== Rattus norvegicus Q505I4, UPF0235 protein C15orf40 homolog ==

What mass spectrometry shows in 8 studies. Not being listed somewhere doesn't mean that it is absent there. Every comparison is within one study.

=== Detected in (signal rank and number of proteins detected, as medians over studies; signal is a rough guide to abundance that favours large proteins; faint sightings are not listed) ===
PC12 cells; no. 1500 of 3900 (1 study)
cultured neuronal cells; no. 2300 of 6300 (1 study)
cerebral cortex; no. 2400 of 3900 (1 study)
trigeminal ganglion; no. 3000 of 4800 (1 study)
heart primordium; no. 3800 of 7200 (1 study)
primitive heart tube; no. 4100 of 7100 (1 study)
neurointermediate lobe of pituitary; no. 4300 of 7000 (1 study)

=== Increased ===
angiotumoroids of primary rat breast tumor cells co-cultured with adipose-derived microvascular fragments in low-attachment culture vs spheroids of rat adipose-derived microvascular fragments grown in low-attachment culture | angiotumoroid (tumor cells plus microvascular fragments) vs microvascular fragment spheroid | 2.3x (n=4)

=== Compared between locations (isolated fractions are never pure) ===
femoral bone tissue of rats | defect callus with scaffold vs contralateral bone, diabetic rats, 21 days | 2.4x higher (n=4)